== Caenorhabditis elegans arf-5 – ADP-ribosylation factor [G5EFK4] ==

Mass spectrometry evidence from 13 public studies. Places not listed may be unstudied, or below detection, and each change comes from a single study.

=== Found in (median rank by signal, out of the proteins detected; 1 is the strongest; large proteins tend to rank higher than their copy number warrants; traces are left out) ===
• whole organism: #330 of 4300 (4 studies, 200 to 1200)
• L4 larva: #360 of 1700 (1 study)
• whole worm: #430 of 1400 (1 study)
• embryo: #530 of 1900 (1 study)
• whole animal: #1000 of 4700 (2 studies, 860 to 1200)
• whole body: #600 of 1200 (3 studies, 420 to 620)

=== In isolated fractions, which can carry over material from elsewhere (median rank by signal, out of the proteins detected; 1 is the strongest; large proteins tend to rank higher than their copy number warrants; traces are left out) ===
• whole animal, insoluble fraction: #560 of 3900 (1 study)